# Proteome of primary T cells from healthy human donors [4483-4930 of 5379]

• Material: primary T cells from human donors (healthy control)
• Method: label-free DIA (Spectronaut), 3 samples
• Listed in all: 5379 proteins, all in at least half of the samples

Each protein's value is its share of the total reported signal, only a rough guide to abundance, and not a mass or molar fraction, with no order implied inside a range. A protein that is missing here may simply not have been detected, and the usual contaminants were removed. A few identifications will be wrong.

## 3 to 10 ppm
• AAMDC
• ABCA12
• ABCB6
• ABHD12
• ABHD3
• ACTR8
• ADAM17
• ADCY7
• ADPRH
• AFTPH
• AGMAT
• AGPAT5
• AGTPBP1
• AHR
• ALAS1
• ALCAM
• ALDH4A1
• ALG11
• ANGEL2
• ANKLE2
• ANKMY2
• ANKRD28
• ANO10
• ANXA3
• AP3S2
• APCS
• APOBEC3F
• APOL6
• ARFGAP1
• ARHGAP19
• ARHGAP26
• ARK2N
• ASDURF
• ATF7IP
• ATP2C1
• ATP6AP1
• AURKB
• B4GALT1
• BABAM2
• BICRA
• BLM
• BPNT2
• CACTIN
• CARD19
• CASK
• CASP2
• CCDC50
• CCDC88C
• CCDC90B
• CCDC91
• CCNB2
• CCND2
• CCNH
• CD6
• CD84
• CD99L2
• CDC20
• CDCA7
• CEBPB
• CENPF
• CEP41
• CETN3
• CHCHD6
• CHEK1
• CHRAC1
• CHTF18
• CIC
• CKAP2
• CLDND1
• CLN5
• CMPK2
• CNK3/IPCEF1/IPCEF1
• CNOT6L
• CNTROB
• COQ9
• COX15
• CPSF4
• CRACR2A
• CRADD
• CRAT
• CRTC2
• CRYZL1
• CTU2
• CUEDC2
• CWC25
• DCAF11
• DCAF5
• DDX49
• DDX51
• DEGS1
• DENND2D
• DERL2
• DGKE
• DHX57
• DICER1
• DLG1
• DLGAP5
• DNAJC21
• DNLZ
• DOHH
• DPP8
• E2F4
• EARS2
• EEF2K
• EHMT1
• EIF4EBP2
• ELP6
• EMC8
• ENDOG
• EP400
• EPX
• ERAL1
• ERAP2
• ERCC3
• ERCC4
• FAM111A
• FANCD2
• FLVCR1
• FNDC3A
• FOXJ3
• FOXK2
• FOXN3
• FTSJ1
• GAA
• GALNT1
• GALNT7
• GATB
• GCAT
• GDAP1
• GGPS1
• GHDC
• GINS4
• GNB1L
• GNPAT
• GNPDA2
• GOSR1
• GPHN
• GPN1
• GPR180
• GPX3
• GSTM3
• GSTZ1
• GTF2H1
• GTPBP6
• GTSE1
• H1-1
• HACL1
• HAUS8
• HEATR3
• HERC5
• HIRA
• HJURP
• HMGXB4
• HMMR
• HPDL
• HPF1
• HPS6
• HPSE
• IFI44
• IKBIP
• IL1RAP
• IL4I1
• INO80
• INTS8
• ITCH
• ITGA1
• JAML
• JUNB
• KAT2B
• KATNA1
• KCTD10
• KCTD18
• KDM2B
• KDM4C
• KDM5C
• KIF20B
• KIF21A
• KIF5C
• KIFAP3
• KLHL22
• KNOP1
• KTI12
• LAMTOR5
• LARP4
• LDAH
• LENG8
• LIN54
• LIX1L
• LPGAT1
• LRRC20
• LRRC58
• MAN1B1
• MANBA
• MARCHF5
• MARCKS
• MBD1
• MCAT
• MCEE
• MCFD2
• MCL1
• MCTP2
• MED12
• MED23
• MEPCE
• METTL17
• MFF
• MFHAS1
• MFSD6
• MGME1
• MGMT
• MIB1
• MICU2
• MIPEP
• MIS12
• MKNK1
• MLF2
• MLH1
• MRPL28
• MRPL53
• MRPS17
• MTF2
• MTIF2
• MTRR
• MYO1D
• N4BP2
• NAA16
• NAA80
• NAPRT
• NAXD
• NCOA7
• NCOR2
• NDUFAF7
• NEDD4
• NSD3
• NT5C3A
• NTHL1
• NUDT9
• ODF2
• ODR4
• OMA1
• ORC1
• ORC3
• OSBPL9
• OSM
• OXSM
• P3H1
• PABIR1
• PAFAH2
• PALS2
• PCCB
• PCLAF
• PDK1
• PEX3
• PGP
• PHC2
• PHKG2
• PIEZO1
• PKMYT1
• PLIN2
• POLR1A
• POLR1F
• POLR3A
• POLR3C
• POLRMT
• POM121C
• PPFIBP1
• PRC1
• PRKAR1B
• PROS1
• PSMB5
• PSMD10
• PSMG3
• PUS7
• PYCR3
• RAD51
• RALBP1
• RANBP10
• RASGRP1
• RCOR3
• RIOK1
• RMND5A
• RNF2
• RNF220
• RPF1
• RPRD1A
• RPTOR
• RTN4IP1
• RXRB
• SAAL1
• SBNO2
• SELENOK
• SENP1
• SERPING1
• SETD2
• SETX
• SFXN2
• SGF29
• SHCBP1
• SIRT6
• SLA2
• SLC12A7
• SLC20A1
• SLC25A10
• SLC25A13
• SLC25A19
• SLC25A32
• SLC25A40
• SLC29A1
• SLC30A1
• SLC38A10
• SLC38A5
• SLC44A2
• SMARCAD1
• SMG6
• SMG9
• SMPD1
• SMYD3
• SNX4
• SORBS3
• SPAG5
• SPTY2D1
• SRXN1
• SSH3
• ST3GAL1
• STAT6
• STK11IP
• STK17A
• STX16
• STX18
• STXBP1
• STXBP5
• SVIP
• TAF5L
• TASOR
• TBC1D24
• TECPR1
• TELO2
• TENT4B
• TEP1
• TERF1
• TFPT
• THUMPD3
• TIMELESS
• TIMM23
• TIMM29
• TJP2
• TMEM128
• TMEM245
• TMEM70
• TMEM87A
• TNFRSF1B
• TNRC6B
• TOPBP1
• TOR1B
• TRANK1
• TRAPPC10
• TRAV12-2
• TRAV19
• TRIM11
• TRIM24
• TRIP11
• TRMT2A
• TSEN54
• TTC39C
• TTC9
• TTF2
• TUBB4A
• TUBGCP4
• TUBGCP6
• UBE2Q1
• UBL7
• UFSP2
• UHRF2
• UNC93B1
• UQCC2
• USF1
• USP20
• USP25
• USP34
• UVRAG
• VAMP4
• VCF1
• VPS26C
• VRK2
• VRK3
• WDR81
• WEE1
• WIZ
• XPO6
• YIPF6
• YPEL5
• ZC3H7B
• ZFC3H1
• ZFY/ZFX
• ZMYND8
• ZNF148
• ZNF626
• ZNF687
• ZNF830

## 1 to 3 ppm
• ACP5
• ARSB
• BAG4
• BCL7B
• C5orf22
• CALCOCO2
• CARD8
• CDCA3
• CEP131
• DCP1B
• DGAT1
• DGLUCY
• DTNBP1
• EIF4ENIF1
• F10
• FNTB
• FOSL2
• HAUS4
• HECTD4
• HELB
• ILVBL
• INTS12
• KCTD5
• LRRC41
• MAU2
• MBP
• MDN1
• MINK1
• MX2
• NOTCH2
• PDCD2
• PGM3
• PTPN12
• RALGAPA1
• RIDA
• RNASEL
• RNF181
• RNPEPL1
• SLC16A7
• STAP1
• SUN1
• TAPT1
• TBC1D1
• TCAF1
• TRIM27
• TTC13
• TUBGCP5
• WDR54
• ZC3HAV1L